## Ngp, Neutrophilic granule protein in Mus musculus

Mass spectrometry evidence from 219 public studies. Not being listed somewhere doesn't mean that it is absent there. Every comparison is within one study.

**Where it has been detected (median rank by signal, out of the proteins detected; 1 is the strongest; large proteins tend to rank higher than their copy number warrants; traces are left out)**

pelvis	#4 of 6100 (1 study)
forearm bone	#5 of 6400 (1 study)
calvaria	#8 of 4600 (1 study)
blood myeloid cells	#11 of 6000 (1 study)
bone marrow neutrophils	#12 of 3700 (4 studies, 3 to 210)
femur	#14 of 3700 (2 studies, 3 to 26)
lineage-negative bone marrow cells	#16 of 4000 (1 study)
myeloid-derived suppressor cells	#6 of 340 (1 study)
bone marrow	#17 of 2600 (5 studies, 7 to 23)
Hoxb8-derived neutrophils	#23 of 3900 (1 study)
lung neutrophils	#25 of 4000 (2 studies, 13 to 37)
monocytic MDSCs	#24 of 1900 (1 study)
bone marrow myeloid cells	#12 of 300 (1 study)
synovial fluid	#41 of 2000 (1 study)
saliva	#62 of 2700 (1 study)
cecal submucosal edema	#64 of 2100 (1 study)
kidney abscess (Mus musculus with Staphylococcus aureus)	#70 of 2100 (1 study)
abscess interface (Mus musculus with Staphylococcus aureus)	#82 of 2200 (1 study)
cochlea	#75 of 1300 (1 study)
bone marrow stromal cells	#67 of 800 (1 study)
oral lavage	#41 of 200 (1 study)
spleen	#240 of 6100 (13 studies, middle half 150 to 440)
urinary catheter (Mus musculus with Enterococcus faecalis)	#38 of 140 (1 study)
splenic red pulp macrophages	#280 of 6400 (1 study)
preosteoclasts	#260 of 5600 (1 study)
lung	#360 of 5000 (21 studies, middle half 250 to 610)
feces (microbial community with Mus musculus)	#140 of 750 (1 study)
tendon	#81 of 210 (1 study)
urine	#180 of 610 (3 studies, 96 to 1100)
peripheral nerve	#400 of 2900 (1 study)
liver-recruited macrophages	#620 of 4600 (1 study)
hematopoietic stem cells	#680 of 5100 (2 studies, 410 to 950)
blood plasma (Mus musculus with Candida albicans)	#210 of 450 (1 study)
pancreatic ductal adenocarcinoma xenograft (Homo sapiens with Mus musculus)	#540 of 2800 (1 study)
AML cells	#770 of 5600 (1 study)
bronchoalveolar lavage fluid	#460 of 1900 (2 studies, 34 to 880)
kidney cortex	#470 of 1800 (1 study)
orthotopic ovarian tumor	#350 of 930 (1 study)
hepatocellular carcinoma tumor	#400 of 1100 (1 study)
colon (Mus musculus with Citrobacter rodentium)	#980 of 4700 (1 study)
brain endothelial cells	#1000 of 4900 (4 studies, 270 to 2000)
leukemia stem cells	#1100 of 6100 (2 studies, 840 to 1500)
glomerulus	#1200 of 6200 (4 studies, 650 to 3600)
microglia	#1200 of 6100 (6 studies, 300 to 4600)
forepaw	#980 of 3500 (1 study)
blood plasma	#710 of 1700 (2 studies, 510 to 900)
cortical GFP-negative cells	#1200 of 3900 (2 studies, 1100 to 1200)
bone marrow inflammatory monocytes	#1700 of 6700 (1 study)
bone marrow-derived dendritic cells	#1200 of 3200 (1 study)
CD4+ T cells	#1800 of 7100 (4 studies, 470 to 4100)
colon epithelial cells	#1900 of 6800 (3 studies, 1700 to 2000)
spinal cord macrophages	#2200 of 8400 (1 study)
paw skin	#2000 of 6900 (2 studies, 920 to 3000)
fetal liver HSPCs	#1400 of 3300 (1 study)
blood basophils	#1500 of 3700 (1 study)
colon	#1900 of 5700 (6 studies, 140 to 3300)
skeletal muscle	#2100 of 6500 (3 studies, 1100 to 2800)
bone marrow pro/pre-B cells	#1700 of 4200 (1 study)
cecal contents (microbial community with Mus musculus)	#1200 of 1800 (1 study)
sperm	#1400 of 2700 (1 study)
brown adipose tissue	#1800 of 3800 (2 studies, 890 to 2600)
right ventricle	#2000 of 4900 (1 study)
heart infarct border zone	#1600 of 2900 (1 study)
back skin	#1700 of 3600 (1 study)
liver	#2200 of 5600 (46 studies, middle half 1400 to 3100)
forebrain	#2600 of 7600 (1 study)
glomeruli	#2900 of 9700 (1 study)
preMegE bone marrow progenitors	#2000 of 4200 (1 study)
colon epithelium (Mus musculus with Citrobacter rodentium)	#2500 of 6300 (1 study)
lung tumor	#2200 of 5000 (2 studies, 1900 to 2500)
intestinal epithelial cells	#2700 of 7300 (1 study)
preCFU-E bone marrow progenitors	#2300 of 4400 (1 study)
neuroblastoma tumor	#3100 of 8200 (2 studies, 2800 to 3500)
heart	#2300 of 4300 (8 studies, middle half 1200 to 2900)
diaphragm	#2800 of 6100 (1 study)
circle of Willis	#2300 of 4000 (1 study)
sciatic nerve	#2600 of 5000 (2 studies, 440 to 4700)
gonadal adipose tissue	#2900 of 6400 (1 study)
Ba/F3 cells	#2700 of 4900 (1 study)
dorsal root ganglion	#3500 of 7900 (3 studies, 1400 to 3900)
kidney glomerulus	#3700 of 8800 (1 study)
ovary	#3200 of 5900 (1 study)
subcutaneous white adipose tissue	#3500 of 7100 (2 studies, 3100 to 3900)
blood progenitor cells	#3800 of 8300 (1 study)
kidney	#3400 of 6300 (10 studies, middle half 3000 to 4700)
pancreas	#3900 of 7900 (1 study)
ileum	#3600 of 6100 (1 study)
right atrium	#3800 of 5500 (1 study)
peritoneal macrophages	#4700 of 6800 (1 study)
brain	#5600 of 9100 (2 studies, 4200 to 6900)
thymus	#5500 of 8000 (1 study)

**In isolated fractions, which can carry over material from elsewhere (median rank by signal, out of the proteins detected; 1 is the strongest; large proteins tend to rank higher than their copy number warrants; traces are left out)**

bone marrow neutrophils, neutrophil extracellular traps (Mus musculus with SFTS virus)	#4 of 4200 (1 study)
bone marrow neutrophils, neutrophil extracellular traps	#6 of 4600 (1 study)
mast cell intracellular traps, secretome	#17 of 440 (1 study)
bone marrow c-Kit+ cells, culture medium	#38 of 1000 (1 study)
bone marrow, membranes	#200 of 8500 (1 study)
blood plasma, extracellular vesicles	#190 of 1200 (2 studies, 160 to 230)
lung, insoluble fraction	#310 of 2000 (1 study)
bone marrow, cytoplasm	#600 of 7300 (1 study)
liver, extracellular matrix	#430 of 2800 (1 study)
lung, soluble fraction	#390 of 1900 (1 study)
liver, post-nuclear supernatant	#730 of 3800 (1 study)
lung, extracellular vesicles	#630 of 2600 (1 study)
lung, nuclear extract	#1100 of 7400 (1 study)

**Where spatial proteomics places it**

nucleus (UniProt gives secreted and cytoplasmic granule)	liver

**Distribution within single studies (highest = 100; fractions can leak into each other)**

spleen 100, skeletal muscle 7, kidney 6, lung 5, down to heart 3
lung 100, spleen 98, thymus 1
liver 100, kidney 59, brain 34
bone marrow 100, lung 23, spleen 10, liver 3, down to brain 1

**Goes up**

quizartinib (24 h) vs untreated — mouse Ba/F3 cells expressing FLT3-ITD with the insertion in the juxtamembrane domain — 3.8× (n=4)
quizartinib (24 h) vs untreated — mouse Ba/F3 cells expressing FLT3-ITD with the insertion in the tyrosine kinase domain — 2.3× (n=4)
LPS (4 h) vs saline — top7-abundant-protein-depleted plasma of C57BL/6J mice — 4.9× (n=3)
12 days after Trypanosoma brucei brucei infection vs before infection, in haptoglobin-knockout mice — blood plasma of haptoglobin-knockout mice — 1.8× (n=3)
adenine-induced chronic kidney disease vs control diet, both vehicle-treated — blood serum of adult male C57BL/6JCrl mice — 2× (n=5)
LPS (48 h) vs unchallenged, wild type mice — bronchoalveolar lavage fluid of mice — 12×
LPS (48 h) vs unchallenged, mannose receptor knockout mice — bronchoalveolar lavage fluid of mice — 21×
wild-type C. rodentium-attached cells (6 dpi) vs uninfected — EpCAM+ colonic epithelial cells sorted from distal colon of C57BL/6 mice — 4.7× (n=3)
CRM12 C. rodentium-attached cells (6 dpi) vs uninfected — EpCAM+ colonic epithelial cells sorted from distal colon of C57BL/6 mice — 1.4× (n=3)
treated vs untreated — distal colon of mice — 100× (n=8)
RDEB vs wild type, 3-4 weeks old — forepaws of mice — 8× (n=3)
day 4 neutrophils vs day 0 progenitors, control cells — neutrophils differentiated from mouse Hoxb8 cells for 4 days vs mouse Hoxb8 cell-derived progenitors, before differentiation — quantified only in d4 control (n=3)
wild-type Citrobacter rodentium infection vs uninfected — intestinal epithelial cells isolated from the colon of mice — 17× (n=2)
infection with Citrobacter rodentium lacking Map and EspF vs uninfected — intestinal epithelial cells isolated from the colon of mice — 5.2× (n=2)
sepsis-associated acute kidney injury vs sepsis without kidney injury, both 24 h after LPS — kidney of adult male C57BL/6 mice — 3.5× (n=6)
ischemia-reperfusion injury vs sham, both on control diet — kidney of male mice — 14× (n=3)
ischemia-reperfusion injury vs sham, both on methionine-deprived diet — kidney of male mice — 2.8× (n=3)
high-fat diet, L-NAME and chronic hypoxia vs standard chow diet — left ventricle of adult mice — 2.1× (n=5)
Slc6a6 (TauT) knockout vs wild type — Lin-negative leukemia stem cells sorted from spleens of leukemic mice — 3.8× (n=5)
Apc/Smad4 intestinal cancer cachexia vs wild-type littermates, females — liver of C57BL/6N-background mice — 1.7× (n=2)
Apc/Smad4 intestinal cancer cachexia vs wild-type littermates, males — liver of C57BL/6N-background mice — 1.8× (n=2)
SEKI melanoma xenograft cachexia vs tumour-free controls, females — liver of BALB/c nude mice — 1.8× (n=2)
CDAHFD vs regular chow — liver of mice — 5.6× (n=6)
hepatocyte Tsc1 knockout with RagA GTP vs wild type — livers of adult female mice after 24 h fasting — 3.9× (n=4)
advanced NASH (fibrotic) vs normal — liver of mice — 3× (n=8)
liver-specific Lonp1 knockout vs wild type — liver of mice — 3.7× (n=3)
C26 tumour-bearing cachexia vs PBS control, both vehicle-treated — liver of adult male CD2F1 mice — 6.2× (n=4)
with gut microbiota vs germ-free, both fed high oleic safflower oil diet — liver of mice — 2.4× (n=5)
fast food-mimicking diet vs low-fat diet, both at 22 °C for 24 weeks — liver of adult male mice — 1.8× (n=6)
high-fat diet vs normal chow diet — liver of mice — 3.2× (n=8)
LPS vs saline control — lung of adult male C57BL/6 mice — 6.3× (n=3)
LPS plus insulin vs saline control — lung of adult male C57BL/6 mice — 5.9× (n=3)
4T1 tumor-bearing sham-irradiated vs non-tumor-bearing control — lungs of adult female Balb/c mice — 5.3× (n=4)
Bothrops jararaca venom (3 h) vs saline — lung of mice — 3.2× (n=6)
monocytic MDSC vs TAM — purified monocytic myeloid-derived suppressor cells differentiated ex vivo from bone marrow of C57BL/6 mice vs ex vivo differentiated bone marrow-derived myeloid cells of C57BL/6 mice cultured in B16F0-MCSF conditioned medium — 26× (n=3)
cerulein-induced acute pancreatitis vs sham — pancreas of mice — 13× (n=6)
Pkp2 conditional knockout vs control — right ventricle of mice — 2.5× (n=5)
spared nerve injury vs sham surgery, 7 days after — sciatic nerve of 4-week-old female mice — 3.6× (n=6)
spared nerve injury vs sham surgery, 7 days after — sciatic nerve of 12-week-old male mice — 2.7× (n=6)
spared nerve injury vs sham surgery, 14 days after — sciatic nerve of 4-week-old male mice — 5.4× (n=6)
imiquimod with vehicle gel vs vehicle gel only — back skin of adult mice — 93× (n=6)
spinal cord injury (1 day) vs sham — spinal cord of mice — quantified only in DPI-1 (n=3)
corneal abrasion (18 h) vs basal, in Pax6+/+ mice — tears of adult male mice — quantified only in Male WT abraded (n=5)
proximal tubule megalin deletion vs Cre-negative control, before cardiac arrest and CPR — 24 h urine collections from adult LRP2(fl/fl);apoE-Cre mice — 6.7× (n=2)

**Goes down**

methyl beta-cyclodextrin (24 h) vs vehicle — membrane fraction of bone marrow cells from INR leukemic mice cultured ex vivo — 3.5× (n=3)
high-fat diet vs normal chow diet — interscapular brown adipose tissue of mice — 1.7× (n=4)
neonatal vs normal-hearing adult — cochleae of male BALB/c mice vs cochleae of adult male BALB/c mice — 28× (n=3)
AEP knockout vs wild type — kidney lysosomal fractions of mice — 2.8× (n=3)
methionine-deprived diet vs control diet, both after ischemia-reperfusion injury — kidney of male mice — 2.8× (n=3)
Cideb ASO vs control ASO, both on CDAHFD — liver of mice fed a choline-deficient, L-amino acid-defined, high-fat diet — 2.2× (n=6)
4 weeks vs 1 week of age — liver of C57BL/6J mice — 14× (n=10)
bleomycin (21 days) vs PBS, in wild type — lung of adult C57BL/6J mice — 1.4× (n=3)
Ndufs4 knockout vs non-targeting control — allograft tumors of mouse melanoma cells grown in C57BL/6 mice — 9.2× (n=4)
APP NL-G-F knock-in vs wild type, 12 months old — CD11b-positive microglia isolated from cerebrum of mice — 2.7× (n=3)
24 h 2D culture of primary hepatocytes vs whole liver — primary hepatocytes isolated from liver of adult male C57BL/6NTac mice and 2D-cultured vs liver of adult male C57BL/6NTac mice — quantified only in Liver (n=8)
zileuton vs vehicle gel, both with imiquimod — back skin of adult mice — 9.2× (n=6)
cligosiban vs vehicle gel, both with imiquimod — back skin of adult mice — 20× (n=6)
anti-IL-17RA antibody vs vehicle gel, both with imiquimod — back skin of adult mice — 17× (n=6)

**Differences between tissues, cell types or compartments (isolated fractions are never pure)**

GFP-positive interneurons vs GFP-negative cells, both from sham mice — Mus musculus — quantified only in Sham GFP- (n=6)
GFP-positive interneurons vs GFP-negative cells, both sham — Mus musculus — 6.7× lower (n=6)
dorsal spinal cord vs dorsal root ganglia — Mus musculus — 10× lower (n=6)
kidney vs brain — Mus musculus — 1.7× higher (n=2)
liver vs brain — Mus musculus — 2.9× higher (n=2)
lung vs kidney — Mus musculus — quantified only in lung (n=3)
lung vs liver — Mus musculus membranes — 160× higher (n=3)
lung vs liver, ZT7 — Mus musculus nuclear extract — 18× higher (n=3)
lung vs liver, ZT10 — Mus musculus nuclear extract — 12× higher (n=3)
thymus vs spleen — Mus musculus — 100× lower (n=3)